NCOA7, Nuclear receptor coactivator 7 in Macaca fascicularis

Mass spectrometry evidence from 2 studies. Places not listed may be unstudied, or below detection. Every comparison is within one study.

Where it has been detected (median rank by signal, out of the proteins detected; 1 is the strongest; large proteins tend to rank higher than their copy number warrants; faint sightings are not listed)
- spinal cord; no. 1400 of 5200 (1 study)
- cerebral cortex; no. 1600 of 5300 (1 study)

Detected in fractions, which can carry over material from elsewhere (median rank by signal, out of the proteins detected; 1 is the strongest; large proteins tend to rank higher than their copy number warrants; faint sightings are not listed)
- cerebral cortex, synaptosomes; no. 2100 of 7900 (1 study)